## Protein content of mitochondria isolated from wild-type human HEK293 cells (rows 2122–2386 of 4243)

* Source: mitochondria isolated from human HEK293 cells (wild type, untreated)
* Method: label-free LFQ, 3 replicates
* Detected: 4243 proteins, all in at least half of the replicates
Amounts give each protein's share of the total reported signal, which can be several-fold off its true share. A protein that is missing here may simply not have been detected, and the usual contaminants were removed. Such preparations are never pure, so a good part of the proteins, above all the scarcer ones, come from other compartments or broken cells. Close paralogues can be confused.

Gene	Accession	Protein name	Amount (ppm)	Found in
PPFIA1	Q13136	Liprin-alpha-1	32	3/3
MINPP1	Q9UNW1	Multiple inositol polyphosphate phosphatase 1	32	3/3
MSH6	P52701	DNA mismatch repair protein Msh6	32	3/3
CD320	Q9NPF0	CD320 antigen	32	3/3
TIMM22	Q9Y584	Mitochondrial import inner membrane translocase subunit Tim22	31	3/3
CCDC124	Q96CT7	Coiled-coil domain-containing protein 124	31	3/3
TMOD3	Q9NYL9	Tropomodulin-3	31	3/3
RECQL	P46063	ATP-dependent DNA helicase Q1	31	3/3
PIK3R2	O00459	Phosphatidylinositol 3-kinase regulatory subunit beta	31	3/3
CEP55	Q53EZ4	Centrosomal protein of 55 kDa	31	3/3
GFER	P55789	FAD-linked sulfhydryl oxidase ALR	31	3/3
D2HGDH	Q8N465	D-2-hydroxyglutarate dehydrogenase, mitochondrial	31	3/3
BOLA3	Q53S33	BolA-like protein 3	31	3/3
ACOT7	O00154	Cytosolic acyl coenzyme A thioester hydrolase	31	3/3
ITGA4	P13612	Integrin alpha-4	31	3/3
AHCYL2	Q96HN2	Adenosylhomocysteinase 3	31	3/3
BPNT1	O95861	3'(2'),5'-bisphosphate nucleotidase 1	31	3/3
DMD	P11532	Dystrophin	31	3/3
IFI30	P13284	Gamma-interferon-inducible lysosomal thiol reductase	31	3/3
RFC2	P35250	Replication factor C subunit 2	31	3/3
UBE2V2	Q15819	Ubiquitin-conjugating enzyme E2 variant 2	31	3/3
PTPRK	Q15262	Receptor-type tyrosine-protein phosphatase kappa	31	3/3
API5	Q9BZZ5	Apoptosis inhibitor 5	31	3/3
NIPSNAP3A	Q9UFN0	Protein NipSnap homolog 3A	31	3/3
DNAJA2	O60884	DnaJ homolog subfamily A member 2	31	3/3
PUF60	Q9UHX1	Poly(U)-binding-splicing factor PUF60	31	3/3
NAA15	Q9BXJ9	N-alpha-acetyltransferase 15, NatA auxiliary subunit	31	3/3
OPA3	Q9H6K4	Optic atrophy 3 protein	31	3/3
PDZD8	Q8NEN9	PDZ domain-containing protein 8	31	3/3
ARL8A	Q96BM9	ADP-ribosylation factor-like protein 8A	31	3/3
MRM1	Q6IN84	rRNA methyltransferase 1, mitochondrial	31	3/3
FMNL2	Q96PY5	Formin-like protein 2	31	3/3
GOLIM4	O00461	Golgi integral membrane protein 4	31	3/3
PDIA5	Q14554	Protein disulfide-isomerase A5	31	3/3
AP1G1	O43747	AP-1 complex subunit gamma-1	30	3/3
JAK1	P23458	Tyrosine-protein kinase JAK1	30	3/3
RAB5A	P20339	Ras-related protein Rab-5A	30	3/3
ABHD12	Q8N2K0	Lysophosphatidylserine lipase ABHD12	30	3/3
DNAJC1	Q96KC8	DnaJ homolog subfamily C member 1	30	3/3
BTN2A1	Q7KYR7	Butyrophilin subfamily 2 member A1	30	3/3
TM9SF1	O15321	Transmembrane 9 superfamily member 1	30	3/3
ALG9	Q9H6U8	Alpha-1,2-mannosyltransferase ALG9	30	3/3
SLC6A15	Q9H2J7	Sodium-dependent neutral amino acid transporter B(0)AT2	30	3/3
MDC1	Q14676	Mediator of DNA damage checkpoint protein 1	30	3/3
PGS1	Q32NB8	CDP-diacylglycerol--glycerol-3-phosphate 3-phosphatidyltransferase, mitochondrial	30	3/3
FABP5	Q01469	Fatty acid-binding protein 5	30	3/3
CSNK1A1	P48729	Casein kinase I isoform alpha	30	3/3
METAP2	P50579	Methionine aminopeptidase 2	30	3/3
PCNT	O95613	Pericentrin	30	3/3
CSNK2A2	P19784	Casein kinase II subunit alpha'	30	3/3
DPYSL3	Q14195	Dihydropyrimidinase-related protein 3	30	3/3
MCM4	P33991	DNA replication licensing factor MCM4	30	3/3
CYFIP2	Q96F07	Cytoplasmic FMR1-interacting protein 2	30	3/3
TAPBP	O15533	Tapasin	30	3/3
MACROH2A2	Q9P0M6	Core histone macro-H2A.2	30	3/3
SUOX	P51687	Sulfite oxidase, mitochondrial	30	3/3
RPL39P5/RPL39	Q59GN2	Putative ribosomal protein eL39-like 5	30	3/3
FPGS	Q05932	Folylpolyglutamate synthase, mitochondrial	30	3/3
TOR1B	O14657	Torsin-1B	30	3/3
NEDD8	Q15843	Ubiquitin-like protein NEDD8	30	3/3
EIF4G2	P78344	Eukaryotic translation initiation factor 4 gamma 2	30	3/3
GOLGA3	Q08378	Golgin subfamily A member 3	29	3/3
TMEM177	Q53S58	Transmembrane protein 177	29	3/3
SUN1	O94901	SUN domain-containing protein 1	29	3/3
PKP4	Q99569	Plakophilin-4	29	3/3
CKS2	P33552	Cyclin-dependent kinases regulatory subunit 2	29	3/3
NME6	O75414	Nucleoside diphosphate kinase 6	29	3/3
GRN	P28799	Progranulin	29	3/3
CLTA	P09496	Clathrin light chain A	29	3/3
TMEM165	Q9HC07	Putative divalent cation/proton antiporter TMEM165	29	3/3
ATP6V1F	Q16864	V-type proton ATPase subunit F	29	3/3
KIF4A	O95239	Chromosome-associated kinesin KIF4A	29	3/3
SYNE1	Q8NF91	Nesprin-1	29	3/3
HNRNPUL2	Q1KMD3	Heterogeneous nuclear ribonucleoprotein U-like protein 2	29	3/3
ITGAV	P06756	Integrin alpha-V	29	3/3
HDGF	P51858	Hepatoma-derived growth factor	29	3/3
SNAP47	Q5SQN1	Synaptosomal-associated protein 47	29	3/3
ITGA6	P23229	Integrin alpha-6	29	3/3
BZW1	Q7L1Q6	eIF5-mimic protein 2	29	3/3
MBLAC2	Q68D91	Acyl-coenzyme A thioesterase MBLAC2	29	3/3
CPNE8	Q86YQ8	Copine-8	29	3/3
CUL2	Q13617	Cullin-2	29	3/3
SAR1A	Q9NR31	Small COPII coat GTPase SAR1A	29	3/3
SNRPC	P09234	U1 small nuclear ribonucleoprotein C	29	3/3
SRP14	P37108	Signal recognition particle 14 kDa protein	29	3/3
DECR1	Q16698	2,4-dienoyl-CoA reductase [(3E)-enoyl-CoA-producing], mitochondrial	28	3/3
ELOC	Q15369	Elongin-C	28	3/3
MAN1A2	O60476	Mannosyl-oligosaccharide 1,2-alpha-mannosidase IB	28	3/3
NUMB	P49757	Protein numb homolog	28	3/3
TNPO3	Q9Y5L0	Transportin-3	28	3/3
UGGT2	Q9NYU1	UDP-glucose:glycoprotein glucosyltransferase 2	28	3/3
GNAQ	P50148	Guanine nucleotide-binding protein G(q) subunit alpha	28	3/3
TOP2B	Q02880	DNA topoisomerase 2-beta	28	3/3
NAA50	Q9GZZ1	N-alpha-acetyltransferase 50	28	3/3
EXOC3	O60645	Exocyst complex component 3	28	3/3
PSPC1	Q8WXF1	Paraspeckle component 1	28	3/3
SQLE	Q14534	Squalene monooxygenase	28	3/3
THRAP3	Q9Y2W1	Thyroid hormone receptor-associated protein 3	28	3/3
SNAPIN	O95295	SNARE-associated protein Snapin	28	3/3
ARCN1	P48444	Coatomer subunit delta	28	3/3
EPB41L5	Q9HCM4	Band 4.1-like protein 5	28	3/3
PSMD12	O00232	26S proteasome non-ATPase regulatory subunit 12	28	3/3
TEX264	Q9Y6I9	Testis-expressed protein 264	28	3/3
DDX46	Q7L014	Probable ATP-dependent RNA helicase DDX46	28	3/3
MIA2	Q96PC5	Melanoma inhibitory activity protein 2	28	3/3
DGKE	P52429	Diacylglycerol kinase epsilon	28	3/3
NIBAN2	Q96TA1	Protein Niban 2	28	3/3
DPYSL5	Q9BPU6	Dihydropyrimidinase-related protein 5	28	3/3
EIF3M	Q7L2H7	Eukaryotic translation initiation factor 3 subunit M	28	3/3
HP1BP3	Q5SSJ5	Heterochromatin protein 1-binding protein 3	28	3/3
SLC39A10	Q9ULF5	Zinc transporter ZIP10	28	3/3
PUM1	Q14671	Pumilio homolog 1	27	3/3
CAVIN1	Q6NZI2	Caveolae-associated protein 1	27	3/3
OXLD1	Q5BKU9	Oxidoreductase-like domain-containing protein 1	27	3/3
ACP1	P24666	Low molecular weight phosphotyrosine protein phosphatase	27	3/3
PTPN9	P43378	Tyrosine-protein phosphatase non-receptor type 9	27	3/3
PRRC2A	P48634	Protein PRRC2A	27	3/3
MAP1LC3B2/MAP1LC3B	A6NCE7	Microtubule-associated protein 1 light chain 3 beta 2	27	3/3
LRP2	P98164	Low-density lipoprotein receptor-related protein 2	27	2/3
GSTZ1	O43708	Maleylacetoacetate isomerase	27	3/3
RALB	P11234	Ras-related protein Ral-B	27	3/3
TMEM106B	Q9NUM4	Transmembrane protein 106B	27	3/3
EMC4	Q5J8M3	ER membrane protein complex subunit 4	27	3/3
MLLT11	Q13015	Protein AF1q	27	3/3
EDC3	Q96F86	Enhancer of mRNA-decapping protein 3	27	3/3
ICMT	O60725	Protein-S-isoprenylcysteine O-methyltransferase	27	3/3
NUS1	Q96E22	Dehydrodolichyl diphosphate synthase complex subunit NUS1	27	3/3
PSMC1	P62191	26S proteasome regulatory subunit 4	27	3/3
DDX39A	O00148	ATP-dependent RNA helicase DDX39A	27	3/3
DBI	P07108	Acyl-CoA-binding protein	27	3/3
UQCC3	Q6UW78	Ubiquinol-cytochrome-c reductase complex assembly factor 3	27	3/3
MPDZ	O75970	Multiple PDZ domain protein	27	3/3
GXYLT1	Q4G148	Glucoside xylosyltransferase 1	27	3/3
FKBP14	Q9NWM8	Peptidyl-prolyl cis-trans isomerase FKBP14	27	3/3
RDH10	Q8IZV5	Retinol dehydrogenase 10	27	3/3
SRC	P12931	Proto-oncogene tyrosine-protein kinase Src	27	3/3
PSMD13	Q9UNM6	26S proteasome non-ATPase regulatory subunit 13	27	3/3
C1orf198	Q9H425	Uncharacterized protein C1orf198	27	3/3
NOLC1	Q14978	Nucleolar and coiled-body phosphoprotein 1	27	3/3
LPCAT2	Q7L5N7	Lysophosphatidylcholine acyltransferase 2	26	3/3
TAF15	Q92804	TATA-binding protein-associated factor 2N	26	3/3
MTFR1	Q15390	Mitochondrial fission regulator 1	26	3/3
MFAP3	P55082	Microfibril-associated glycoprotein 3	26	3/3
DGUOK	Q16854	Deoxyguanosine kinase, mitochondrial	26	3/3
MGAT1	P26572	Alpha-1,3-mannosyl-glycoprotein 2-beta-N-acetylglucosaminyltransferase	26	3/3
PCDH7	O60245	Protocadherin-7	26	3/3
YKT6	O15498	Synaptobrevin homolog YKT6	26	3/3
OTUB1	Q96FW1	Ubiquitin thioesterase OTUB1	26	3/3
AURKAIP1	Q9NWT8	Small ribosomal subunit protein mS38	26	3/3
ELOB	Q15370	Elongin-B	26	3/3
NOP2	P46087	28S rRNA (cytosine(4447)-C(5))-methyltransferase	26	3/3
CCNB1	P14635	G2/mitotic-specific cyclin-B1	26	3/3
SMIM20	Q8N5G0	Small integral membrane protein 20	26	3/3
SRP68	Q9UHB9	Signal recognition particle subunit SRP68	26	3/3
PFKL	P17858	ATP-dependent 6-phosphofructokinase, liver type	26	3/3
UNC45A	Q9H3U1	Protein unc-45 homolog A	26	3/3
SLC25A25	Q6KCM7	Mitochondrial adenyl nucleotide antiporter SLC25A25	26	3/3
ABHD17B	Q5VST6	Alpha/beta hydrolase domain-containing protein 17B	26	3/3
CNPY3	Q9BT09	Protein canopy homolog 3	26	3/3
SMARCA4	P51532	SWI/SNF-related matrix-associated actin-dependent regulator of chromatin subfamily A member 4	26	3/3
TMEM192	Q8IY95	Transmembrane protein 192	26	3/3
GLRX2	Q9NS18	Glutaredoxin-2, mitochondrial	26	3/3
MOB4	Q9Y3A3	MOB-like protein phocein	26	3/3
CDK2	P24941	Cyclin-dependent kinase 2	26	3/3
GNG5	P63218	Guanine nucleotide-binding protein G(I)/G(S)/G(O) subunit gamma-5	26	3/3
ABCF2	Q9UG63	ATP-binding cassette sub-family F member 2	26	3/3
PLCB3	Q01970	1-phosphatidylinositol 4,5-bisphosphate phosphodiesterase beta-3	26	3/3
TTLL12	Q14166	Tubulin--tyrosine ligase-like protein 12	26	3/3
GGCX	P38435	Vitamin K-dependent gamma-carboxylase	26	3/3
GTF2F2	P13984	General transcription factor IIF subunit 2	26	3/3
SGTA	O43765	Small glutamine-rich tetratricopeptide repeat-containing protein alpha	26	3/3
MRM2	Q9UI43	rRNA methyltransferase 2, mitochondrial	26	3/3
PABPN1	Q86U42	Polyadenylate-binding protein 2	25	3/3
SNRPA	P09012	U1 small nuclear ribonucleoprotein A	25	3/3
TMEM59	Q9BXS4	Transmembrane protein 59	25	3/3
PSMC6	P62333	26S proteasome regulatory subunit 10B	25	3/3
ABR	Q12979	Active breakpoint cluster region-related protein	25	3/3
PDAP1	Q13442	28 kDa heat- and acid-stable phosphoprotein	25	3/3
EIF2S2	P20042	Eukaryotic translation initiation factor 2 subunit 2	25	3/3
CDS2	O95674	Phosphatidate cytidylyltransferase 2	25	3/3
UMPS	P11172	Uridine 5'-monophosphate synthase	25	3/3
RAB5B	P61020	Ras-related protein Rab-5B	25	3/3
PCYOX1L	Q8NBM8	Prenylcysteine oxidase 1-like	25	3/3
MTA2	O94776	Metastasis-associated protein MTA2	25	3/3
MIEF1	Q9NQG6	Mitochondrial dynamics protein MIEF1	25	3/3
LRFN1	Q9P244	Leucine-rich repeat and fibronectin type III domain-containing protein 1	25	3/3
NPLOC4	Q8TAT6	Nuclear protein localization protein 4 homolog	25	3/3
PRNP	P04156	Major prion protein	25	3/3
CBX5	P45973	Chromobox protein homolog 5	25	3/3
UFD1	Q92890	Ubiquitin recognition factor in ER-associated degradation protein 1	25	3/3
ATP5IF1	Q9UII2	ATPase inhibitor, mitochondrial	25	3/3
MTHFS	P49914	5-formyltetrahydrofolate cyclo-ligase	25	3/3
DST	Q03001	Dystonin	25	3/3
CSTB	P04080	Cystatin-B	25	3/3
PDS5B	Q9NTI5	Sister chromatid cohesion protein PDS5 homolog B	25	3/3
GOLGA5	Q8TBA6	Golgin subfamily A member 5	25	3/3
SNRNP40	Q96DI7	U5 small nuclear ribonucleoprotein 40 kDa protein	25	3/3
ERI3	O43414	ERI1 exoribonuclease 3	25	3/3
JPT2	Q9H910	Jupiter microtubule associated homolog 2	25	3/3
CBR4	Q8N4T8	3-oxoacyl-[acyl-carrier-protein] reductase	25	3/3
HSD17B7	P56937	3-keto-steroid reductase/17-beta-hydroxysteroid dehydrogenase 7	25	3/3
SEC24A	O95486	Protein transport protein Sec24A	25	3/3
SPNS1	Q9H2V7	Protein spinster homolog 1	25	3/3
MSRB2	Q9Y3D2	Methionine-R-sulfoxide reductase B2, mitochondrial	25	3/3
STX8	Q9UNK0	Syntaxin-8	25	3/3
ABHD16A	O95870	Phosphatidylserine lipase ABHD16A	25	3/3
SRRM2	Q9UQ35	Serine/arginine repetitive matrix protein 2	25	3/3
CDKN2A	P42771	Cyclin-dependent kinase inhibitor 2A	25	3/3
H1-4	P10412	Histone H1.4	25	2/3
PSMB5	P28074	Proteasome subunit beta type-5	25	3/3
GNL3	Q9BVP2	Guanine nucleotide-binding protein-like 3	25	3/3
PUSL1	Q8N0Z8	tRNA pseudouridine synthase-like 1	25	3/3
PRMT5	O14744	Protein arginine N-methyltransferase 5	24	3/3
TUBGCP2	Q9BSJ2	Gamma-tubulin complex component 2	24	3/3
DDX19A/DDX19B	Q9NUU7	ATP-dependent RNA helicase DDX19A	24	3/3
EPN1	Q9Y6I3	Epsin-1	24	3/3
VPS13D	Q5THJ4	Intermembrane lipid transfer protein VPS13D	24	3/3
RAB22A	Q9UL26	Ras-related protein Rab-22A	24	3/3
ZNF326	Q5BKZ1	DBIRD complex subunit ZNF326	24	3/3
PRXL2A	Q9BRX8	Peroxiredoxin-like 2A	24	3/3
TSR1	Q2NL82	Pre-rRNA-processing protein TSR1 homolog	24	3/3
GLE1	Q53GS7	mRNA export factor GLE1	24	3/3
SPPL2A	Q8TCT8	Signal peptide peptidase-like 2A	24	3/3
PSMD7	P51665	26S proteasome non-ATPase regulatory subunit 7	24	3/3
LPGAT1	Q92604	Acyl-CoA:lysophosphatidylglycerol acyltransferase 1	24	3/3
KPNA6/KPNA5	O60684	Importin subunit alpha-7	24	3/3
RRP1B	Q14684	Ribosomal RNA processing protein 1 homolog B	24	3/3
SPR	P35270	Sepiapterin reductase	24	3/3
ELOVL5	Q9NYP7	Very long chain fatty acid elongase 5	24	3/3
ERGIC1	Q969X5	Endoplasmic reticulum-Golgi intermediate compartment protein 1	24	3/3
PNN	Q9H307	Pinin	24	3/3
MYH14	Q7Z406	Myosin-14	24	3/3
LANCL1	O43813	Glutathione S-transferase LANCL1	24	3/3
DYNLT1	P63172	Dynein light chain Tctex-type 1	24	3/3
MARK2	Q7KZI7	Serine/threonine-protein kinase MARK2	24	3/3
PYGL	P06737	Glycogen phosphorylase, liver form	24	3/3
EPHB4	P54760	Ephrin type-B receptor 4	24	3/3
GJA1	P17302	Gap junction alpha-1 protein	24	3/3
ACAT2	Q9BWD1	Acetyl-CoA acetyltransferase, cytosolic	24	3/3
DEK	P35659	Protein DEK	24	3/3
EIF4E	P06730	Eukaryotic translation initiation factor 4E	24	3/3
EGFR	P00533	Epidermal growth factor receptor	24	3/3
VEZT	Q9HBM0	Vezatin	24	3/3
PEX3	P56589	Peroxisomal biogenesis factor 3	24	3/3
MYG1	Q9HB07	MYG1 exonuclease	24	3/3
CADM4	Q8NFZ8	Cell adhesion molecule 4	24	3/3
SRM	P19623	Spermidine synthase	24	3/3
GOLGA4	Q13439	Golgin subfamily A member 4	24	3/3
ERGIC2	Q96RQ1	Endoplasmic reticulum-Golgi intermediate compartment protein 2	24	3/3
CUTA	O60888	Protein CutA	24	3/3
TXNDC15	Q96J42	Thioredoxin domain-containing protein 15	24	3/3
AGPAT1	Q99943	1-acyl-sn-glycerol-3-phosphate acyltransferase alpha	24	3/3
PLEKHA7	Q6IQ23	Pleckstrin homology domain-containing family A member 7	24	3/3
RPS28	P62857	Small ribosomal subunit protein eS28	23	2/3
NDUFAF6	Q330K2	NADH dehydrogenase (ubiquinone) complex I, assembly factor 6	23	3/3
TRIP13	Q15645	Pachytene checkpoint protein 2 homolog	23	3/3
PTPN12	Q05209	Tyrosine-protein phosphatase non-receptor type 12	23	3/3
NISCH	Q9Y2I1	Nischarin	23	3/3
BAZ1A	Q9NRL2	Bromodomain adjacent to zinc finger domain protein 1A	23	3/3
ITCH	Q96J02	E3 ubiquitin-protein ligase Itchy homolog	23	3/3
ERO1B	Q86YB8	ERO1-like protein beta	23	3/3
MCAM	P43121	Cell surface glycoprotein MUC18	23	3/3
SEC24B	O95487	Protein transport protein Sec24B	23	3/3
PRELID1	Q9Y255	PRELI domain-containing protein 1, mitochondrial	23	3/3
MCL1	Q07820	Induced myeloid leukemia cell differentiation protein Mcl-1	23	3/3